Metabolites in culture supernatant of Streptomyces sp. OK228 from Populus grown in R2A

Streptomyces sp. OK228 is a bacterial isolate from a poplar tree. It was cultured in R2A liquid medium, which contains yeast extract, peptone and casamino acids at low concentration. The dried supernatant was extracted with methanol and water and analysed by untargeted C18 LC-MS/MS in positive ion mode, and compounds were named from spectral library matches.

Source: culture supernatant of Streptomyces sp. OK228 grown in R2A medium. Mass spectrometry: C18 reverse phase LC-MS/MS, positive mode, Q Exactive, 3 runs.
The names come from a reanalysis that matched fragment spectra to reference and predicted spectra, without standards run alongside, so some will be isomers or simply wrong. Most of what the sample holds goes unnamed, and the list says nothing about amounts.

| metabolite | runs found in |
| --- | --- |
| Deferoxamine | 3/3 |
| Deferrioxamine E | 3/3 |
| Dehydroxynocardamine | 3/3 |
| Cyclo(Trp-Pro) | 2/3 |

Deferoxamine, desferrioxamine E and dehydroxynocardamine are hydroxamate siderophores of the desferrioxamine family, which Streptomyces make to capture iron. Cyclo(Trp-Pro) is a cyclic dipeptide known from many microbes, though peptone-derived diketopiperazines can contribute as well.